PC P-18:0

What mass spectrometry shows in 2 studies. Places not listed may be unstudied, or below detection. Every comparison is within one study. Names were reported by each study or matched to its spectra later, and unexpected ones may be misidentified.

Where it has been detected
  kidney (Mus musculus)  1 study
  ear skin (Mus musculus)  1 study

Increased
  ear skin of mice at 10 weeks of age | Spade vs wild type at 10 weeks | 3.1-fold (n=3)